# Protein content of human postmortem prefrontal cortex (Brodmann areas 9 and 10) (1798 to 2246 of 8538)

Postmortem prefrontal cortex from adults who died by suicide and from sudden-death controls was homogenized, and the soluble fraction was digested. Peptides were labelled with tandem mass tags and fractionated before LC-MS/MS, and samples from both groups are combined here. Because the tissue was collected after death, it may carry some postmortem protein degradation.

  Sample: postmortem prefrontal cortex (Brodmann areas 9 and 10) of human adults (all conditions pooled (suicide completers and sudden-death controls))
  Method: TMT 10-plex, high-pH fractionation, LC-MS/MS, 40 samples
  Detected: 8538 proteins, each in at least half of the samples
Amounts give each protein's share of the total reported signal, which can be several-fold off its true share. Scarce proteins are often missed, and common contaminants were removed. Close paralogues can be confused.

| Rank | Gene | Amount (ppm) |
| --- | --- | --- |
| 1798 | MYO1D | 120 |
| 1799 | MARK4 | 120 |
| 1800 | TCEAL5 | 120 |
| 1801 | MICU3 | 120 |
| 1802 | RPS18 | 120 |
| 1803 | PDE1A | 120 |
| 1804 | TJP2 | 120 |
| 1805 | IRGQ | 120 |
| 1806 | PRMT1 | 120 |
| 1807 | MRPL1 | 120 |
| 1808 | MPI | 120 |
| 1809 | BDH2 | 120 |
| 1810 | CPNE4 | 120 |
| 1811 | PFDN4 | 120 |
| 1812 | DNAJA4 | 120 |
| 1813 | HNRNPH3 | 120 |
| 1814 | PDXP | 120 |
| 1815 | PEPD | 120 |
| 1816 | AHCYL2 | 120 |
| 1817 | CACNA1B | 120 |
| 1818 | MLEC | 120 |
| 1819 | HINT2 | 120 |
| 1820 | SLC44A2 | 120 |
| 1821 | STAU1 | 120 |
| 1822 | RPL18A | 120 |
| 1823 | CNKSR2 | 120 |
| 1824 | PDE1C | 120 |
| 1825 | BZW1 | 120 |
| 1826 | APOA1 | 120 |
| 1827 | ADAM23 | 120 |
| 1828 | BLTP3B | 120 |
| 1829 | RIMBP2 | 120 |
| 1830 | NOS1 | 120 |
| 1831 | NUDCD3 | 120 |
| 1832 | GMFB | 120 |
| 1833 | ARF5 | 120 |
| 1834 | TMX3 | 120 |
| 1835 | SEC23IP | 120 |
| 1836 | WDR17 | 120 |
| 1837 | RPL31 | 120 |
| 1838 | COX7C | 120 |
| 1839 | PSMB5 | 120 |
| 1840 | PURB | 120 |
| 1841 | RAP1GAP2 | 120 |
| 1842 | EXOC6B | 120 |
| 1843 | MAPK3 | 120 |
| 1844 | CORO1B | 120 |
| 1845 | SNTB1 | 120 |
| 1846 | CPNE3 | 120 |
| 1847 | SRP9 | 120 |
| 1848 | CAB39 | 120 |
| 1849 | RPS21 | 120 |
| 1850 | XPO7 | 120 |
| 1851 | NEMF | 120 |
| 1852 | OSBPL6 | 120 |
| 1853 | ARFGEF1 | 120 |
| 1854 | PITPNM2 | 120 |
| 1855 | FAF2 | 120 |
| 1856 | GUK1 | 120 |
| 1857 | SLC44A1 | 120 |
| 1858 | PFAS | 120 |
| 1859 | SART3 | 120 |
| 1860 | SHC3 | 120 |
| 1861 | PREX1 | 120 |
| 1862 | C1QBP | 120 |
| 1863 | NDUFB4 | 120 |
| 1864 | WASL | 120 |
| 1865 | FN3KRP | 120 |
| 1866 | AMER2 | 120 |
| 1867 | OSBPL1A | 120 |
| 1868 | GPS1 | 120 |
| 1869 | RPS15A | 120 |
| 1870 | TNS1 | 120 |
| 1871 | UFD1 | 120 |
| 1872 | SLC1A4 | 120 |
| 1873 | EPHB2 | 120 |
| 1874 | MPDZ | 120 |
| 1875 | BCAM | 120 |
| 1876 | ELOC | 120 |
| 1877 | SRP54 | 120 |
| 1878 | FKBP1A | 120 |
| 1879 | RPL23 | 120 |
| 1880 | PFDN2 | 120 |
| 1881 | STS | 120 |
| 1882 | SRP72 | 120 |
| 1883 | CAT | 120 |
| 1884 | GDPD1 | 120 |
| 1885 | PLXNC1 | 120 |
| 1886 | PLXNB1 | 120 |
| 1887 | ARMC1 | 110 |
| 1888 | TRIM36 | 110 |
| 1889 | REEP2 | 110 |
| 1890 | EIF4A3 | 110 |
| 1891 | RAB4B | 110 |
| 1892 | DDX6 | 110 |
| 1893 | TTC1 | 110 |
| 1894 | PMP2 | 110 |
| 1895 | MAST3 | 110 |
| 1896 | FAHD2A | 110 |
| 1897 | GPSM1 | 110 |
| 1898 | ABCB7 | 110 |
| 1899 | CAPG | 110 |
| 1900 | KCNQ2 | 110 |
| 1901 | MYDGF | 110 |
| 1902 | ACADSB | 110 |
| 1903 | CHMP3 | 110 |
| 1904 | DAK | 110 |
| 1905 | RDH11 | 110 |
| 1906 | NDRG1 | 110 |
| 1907 | AARS2 | 110 |
| 1908 | C2CD4C | 110 |
| 1909 | ACSL1 | 110 |
| 1910 | PITPNM1 | 110 |
| 1911 | NEBL | 110 |
| 1912 | NQO1 | 110 |
| 1913 | SORT1 | 110 |
| 1914 | TINAGL1 | 110 |
| 1915 | FXR2 | 110 |
| 1916 | DGKA | 110 |
| 1917 | RPS14 | 110 |
| 1918 | TMED2 | 110 |
| 1919 | OPHN1 | 110 |
| 1920 | DYNLL1 | 110 |
| 1921 | EML6 | 110 |
| 1922 | SORCS2 | 110 |
| 1923 | NCALD | 110 |
| 1924 | AGAP1 | 110 |
| 1925 | LRRC59 | 110 |
| 1926 | EIF2S2 | 110 |
| 1927 | PRUNE2 | 110 |
| 1928 | PRKCD | 110 |
| 1929 | ABHD16A | 110 |
| 1930 | AIMP1 | 110 |
| 1931 | ACOT1 | 110 |
| 1932 | TXLNA | 110 |
| 1933 | HBS1L | 110 |
| 1934 | TOR1AIP1 | 110 |
| 1935 | GCLC | 110 |
| 1936 | GRIN2A | 110 |
| 1937 | RAB37 | 110 |
| 1938 | NCKIPSD | 110 |
| 1939 | CHMP5 | 110 |
| 1940 | THRAP3 | 110 |
| 1941 | NMT1 | 110 |
| 1942 | PLXND1 | 110 |
| 1943 | MRPL12 | 110 |
| 1944 | RGS7 | 110 |
| 1945 | HMGCS1 | 110 |
| 1946 | PFDN6 | 110 |
| 1947 | STXBP6 | 110 |
| 1948 | ARL6IP5 | 110 |
| 1949 | KATNAL1 | 110 |
| 1950 | PPFIA1 | 110 |
| 1951 | SAR1A | 110 |
| 1952 | NECAB2 | 110 |
| 1953 | SYNPR | 110 |
| 1954 | BCAS3 | 110 |
| 1955 | IGHA1 | 110 |
| 1956 | CLIP3 | 110 |
| 1957 | ATP1B3 | 110 |
| 1958 | CALU | 110 |
| 1959 | H1-10 | 110 |
| 1960 | PGM3 | 110 |
| 1961 | PIP4K2A | 110 |
| 1962 | EHBP1 | 110 |
| 1963 | SMAP2 | 110 |
| 1964 | PSMD8 | 110 |
| 1965 | TAF15 | 110 |
| 1966 | PTPRN | 110 |
| 1967 | TGM2 | 110 |
| 1968 | RAB5C | 110 |
| 1969 | RCN2 | 110 |
| 1970 | SNRPA | 110 |
| 1971 | PDK2 | 110 |
| 1972 | ARHGDIB | 110 |
| 1973 | LZTS3 | 110 |
| 1974 | PPM1B | 110 |
| 1975 | RPS16 | 110 |
| 1976 | PUF60 | 110 |
| 1977 | ABCF1 | 110 |
| 1978 | CHMP1A | 110 |
| 1979 | VTA1 | 110 |
| 1980 | HECW2 | 110 |
| 1981 | FAM171A2 | 110 |
| 1982 | PTPA | 110 |
| 1983 | TRNT1 | 110 |
| 1984 | RHOG | 110 |
| 1985 | TECPR1 | 110 |
| 1986 | VPS39 | 110 |
| 1987 | RIDA | 110 |
| 1988 | TIMM50 | 110 |
| 1989 | SLC4A1 | 110 |
| 1990 | ROBO2 | 110 |
| 1991 | RBSN | 110 |
| 1992 | TBCE | 110 |
| 1993 | SERPINF1 | 110 |
| 1994 | FAF1 | 110 |
| 1995 | TNIK | 110 |
| 1996 | RALBP1 | 110 |
| 1997 | MCAM | 110 |
| 1998 | SLIRP | 110 |
| 1999 | SLC6A11 | 110 |
| 2000 | CALD1 | 110 |
| 2001 | GSTM2 | 110 |
| 2002 | HEATR5B | 110 |
| 2003 | RUFY2 | 110 |
| 2004 | OAT | 110 |
| 2005 | MRPS26 | 110 |
| 2006 | MLC1 | 110 |
| 2007 | TARDBP | 110 |
| 2008 | STK24 | 110 |
| 2009 | RPS24 | 110 |
| 2010 | MBLAC2 | 110 |
| 2011 | CYC1 | 110 |
| 2012 | PSMD7 | 110 |
| 2013 | CDK18 | 110 |
| 2014 | SIK3 | 110 |
| 2015 | SDR39U1 | 110 |
| 2016 | WIPF2 | 110 |
| 2017 | COL4A2 | 110 |
| 2018 | LGI3 | 110 |
| 2019 | COQ9 | 110 |
| 2020 | FAM171B | 110 |
| 2021 | MTHFD1L | 110 |
| 2022 | APBA1 | 110 |
| 2023 | MAP1LC3A | 110 |
| 2024 | ACAP2 | 110 |
| 2025 | STAT3 | 110 |
| 2026 | SNX27 | 110 |
| 2027 | UBE2K | 110 |
| 2028 | PTPRT | 110 |
| 2029 | EMD | 110 |
| 2030 | RGN | 110 |
| 2031 | MTX3 | 110 |
| 2032 | OCIAD1 | 100 |
| 2033 | PTMS | 100 |
| 2034 | RAB12 | 100 |
| 2035 | TAGLN2 | 100 |
| 2036 | COPS3 | 100 |
| 2037 | MTMR1 | 100 |
| 2038 | GIGYF2 | 100 |
| 2039 | CSNK2A1 | 100 |
| 2040 | TGFBRAP1 | 100 |
| 2041 | YME1L1 | 100 |
| 2042 | NDEL1 | 100 |
| 2043 | PRKAG2 | 100 |
| 2044 | KIAA1033 | 100 |
| 2045 | NCOA7 | 100 |
| 2046 | CCDC124 | 100 |
| 2047 | PCBP2 | 100 |
| 2048 | LGALS3 | 100 |
| 2049 | DOCK10 | 100 |
| 2050 | RABGAP1L | 100 |
| 2051 | SLC32A1 | 100 |
| 2052 | SNX3 | 100 |
| 2053 | PPP2R5C | 100 |
| 2054 | ACTR10 | 100 |
| 2055 | PRRT2 | 100 |
| 2056 | RBM25 | 100 |
| 2057 | CHMP1B | 100 |
| 2058 | UBTF | 100 |
| 2059 | UQCC2 | 100 |
| 2060 | CUTA | 100 |
| 2061 | CHMP2A | 100 |
| 2062 | RAB27B | 100 |
| 2063 | SUPT16H | 100 |
| 2064 | SEC14L2 | 100 |
| 2065 | FAT3 | 100 |
| 2066 | PRKACA | 100 |
| 2067 | MTMR2 | 100 |
| 2068 | TCERG1 | 100 |
| 2069 | TMEM30A | 100 |
| 2070 | PPA2 | 100 |
| 2071 | CARMIL1 | 100 |
| 2072 | CDS2 | 100 |
| 2073 | CPD | 100 |
| 2074 | PSMB4 | 100 |
| 2075 | ABLIM1 | 100 |
| 2076 | AIP | 100 |
| 2077 | GPC1 | 100 |
| 2078 | TST | 100 |
| 2079 | NOVA2 | 100 |
| 2080 | PGM2 | 100 |
| 2081 | SHMT2 | 100 |
| 2082 | PEX11B | 100 |
| 2083 | MTX1 | 100 |
| 2084 | KIF21B | 100 |
| 2085 | SNTB2 | 100 |
| 2086 | SEPTIN5 | 100 |
| 2087 | AGFG1 | 100 |
| 2088 | MRPS5 | 100 |
| 2089 | GRID1 | 100 |
| 2090 | GABRB2 | 100 |
| 2091 | VPS8 | 100 |
| 2092 | PGK2 | 100 |
| 2093 | HAPLN4 | 100 |
| 2094 | DOCK4 | 100 |
| 2095 | NQO2 | 100 |
| 2096 | GLIPR2 | 100 |
| 2097 | HBD | 100 |
| 2098 | ATXN10 | 100 |
| 2099 | PCSK1 | 100 |
| 2100 | DAG1 | 100 |
| 2101 | SPECC1 | 100 |
| 2102 | CHP1 | 100 |
| 2103 | PPIP5K2 | 100 |
| 2104 | PTGR2 | 100 |
| 2105 | ACSL4 | 100 |
| 2106 | RAB5B | 100 |
| 2107 | TRIM32 | 100 |
| 2108 | RAB31 | 100 |
| 2109 | AGPAT3 | 100 |
| 2110 | PRPSAP2 | 100 |
| 2111 | FAHD1 | 100 |
| 2112 | SPARCL1 | 100 |
| 2113 | AKAP10 | 100 |
| 2114 | HOOK1 | 100 |
| 2115 | RALGAPB | 100 |
| 2116 | EDC4 | 100 |
| 2117 | RO60 | 100 |
| 2118 | DENR | 100 |
| 2119 | CPSF6 | 100 |
| 2120 | LMAN2 | 100 |
| 2121 | GMDS | 100 |
| 2122 | SPAST | 100 |
| 2123 | EIF3D | 100 |
| 2124 | ALDH1B1 | 99 |
| 2125 | MRPS15 | 99 |
| 2126 | FKBP15 | 99 |
| 2127 | RAPH1 | 99 |
| 2128 | RPL27 | 99 |
| 2129 | MYL6 | 99 |
| 2130 | ASMTL | 99 |
| 2131 | TXNRD2 | 99 |
| 2132 | PLCH2 | 99 |
| 2133 | GCC2 | 99 |
| 2134 | MROH1 | 99 |
| 2135 | PPIL1 | 99 |
| 2136 | RPS12 | 99 |
| 2137 | GDAP1L1 | 99 |
| 2138 | HMGA1 | 99 |
| 2139 | IPO9 | 99 |
| 2140 | QKI | 99 |
| 2141 | MARCKSL1 | 99 |
| 2142 | MRPL37 | 99 |
| 2143 | SFXN5 | 98 |
| 2144 | HCFC1 | 98 |
| 2145 | PFKFB2 | 98 |
| 2146 | LMTK3 | 98 |
| 2147 | NDUFA8 | 98 |
| 2148 | ASAH1 | 98 |
| 2149 | NID2 | 98 |
| 2150 | NUP93 | 98 |
| 2151 | DUSP3 | 98 |
| 2152 | TRAPPC11 | 98 |
| 2153 | CCDC47 | 98 |
| 2154 | ZMPSTE24 | 98 |
| 2155 | ITGA1 | 98 |
| 2156 | GAPVD1 | 98 |
| 2157 | DNAJC3 | 98 |
| 2158 | ACSF3 | 98 |
| 2159 | ENAH | 98 |
| 2160 | MBOAT7 | 98 |
| 2161 | GTPBP1 | 98 |
| 2162 | PAM | 98 |
| 2163 | NT5DC3 | 97 |
| 2164 | KATNB1 | 97 |
| 2165 | AKR1C3 | 97 |
| 2166 | CRYL1 | 97 |
| 2167 | SMARCA5 | 97 |
| 2168 | COX7A2 | 97 |
| 2169 | JMY | 97 |
| 2170 | RPS20 | 97 |
| 2171 | CRABP1 | 97 |
| 2172 | IMPDH2 | 97 |
| 2173 | USP10 | 97 |
| 2174 | WIPI2 | 97 |
| 2175 | GLRX3 | 97 |
| 2176 | EIF3J | 97 |
| 2177 | RPL18 | 97 |
| 2178 | RHOT1 | 97 |
| 2179 | SDK2 | 97 |
| 2180 | ANKRD24 | 96 |
| 2181 | POLR2B | 96 |
| 2182 | HMGCL | 96 |
| 2183 | NHERF2 | 96 |
| 2184 | TIAM1 | 96 |
| 2185 | IGF2R | 96 |
| 2186 | RPL19 | 96 |
| 2187 | RPS28 | 96 |
| 2188 | CCDC90B | 96 |
| 2189 | LYRM4 | 96 |
| 2190 | KCNMA1 | 96 |
| 2191 | MESD | 96 |
| 2192 | TICAM2 | 96 |
| 2193 | ARL8A | 96 |
| 2194 | ARPC3 | 96 |
| 2195 | RPS17 | 96 |
| 2196 | RNF40 | 96 |
| 2197 | NDUFS5 | 96 |
| 2198 | RNF123 | 96 |
| 2199 | HECTD1 | 96 |
| 2200 | REPS2 | 96 |
| 2201 | GGA3 | 96 |
| 2202 | RTRAF | 95 |
| 2203 | IQSEC3 | 95 |
| 2204 | PAK3 | 95 |
| 2205 | CNTN3 | 95 |
| 2206 | DGKI | 95 |
| 2207 | RAB24 | 95 |
| 2208 | HNRNPUL1 | 95 |
| 2209 | MAP2K6 | 95 |
| 2210 | ABCA2 | 95 |
| 2211 | PNN | 95 |
| 2212 | FUS | 95 |
| 2213 | WDR13 | 95 |
| 2214 | AACS | 95 |
| 2215 | MGST3 | 95 |
| 2216 | ATP8A2 | 95 |
| 2217 | CCDC177 | 94 |
| 2218 | ATAD1 | 94 |
| 2219 | ADAP1 | 94 |
| 2220 | ZC2HC1A | 94 |
| 2221 | KHDRBS3 | 94 |
| 2222 | TSPAN7 | 94 |
| 2223 | CSK | 94 |
| 2224 | NRN1 | 94 |
| 2225 | ABCF2 | 94 |
| 2226 | PRKAG1 | 94 |
| 2227 | SMCR8 | 94 |
| 2228 | CXADR | 94 |
| 2229 | PFDN5 | 94 |
| 2230 | SERPINB1 | 94 |
| 2231 | RAE1 | 94 |
| 2232 | TMLHE | 94 |
| 2233 | SLC9A1 | 94 |
| 2234 | DOCK7 | 94 |
| 2235 | PRMT5 | 93 |
| 2236 | KAZN | 93 |
| 2237 | TMSB4X | 93 |
| 2238 | BTF3 | 93 |
| 2239 | CTTNBP2 | 93 |
| 2240 | GHITM | 93 |
| 2241 | PNPO | 93 |
| 2242 | NLGN3 | 93 |
| 2243 | UBAP2L | 93 |
| 2244 | USP11 | 93 |
| 2245 | TOMM22 | 93 |
| 2246 | DDX42 | 93 |